Spacdr – Sperm acrosome developmental regulator, Rattus norvegicus

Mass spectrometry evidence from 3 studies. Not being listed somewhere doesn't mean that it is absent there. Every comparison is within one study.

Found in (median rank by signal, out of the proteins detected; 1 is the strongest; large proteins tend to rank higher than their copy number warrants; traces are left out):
spinal cord — no. 3300 of 7100 (1 study)
trigeminal ganglion — no. 2900 of 4800 (1 study)

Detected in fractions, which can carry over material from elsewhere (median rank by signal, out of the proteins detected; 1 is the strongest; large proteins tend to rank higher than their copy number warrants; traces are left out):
spermatids, manchette — no. 440 of 1700 (1 study)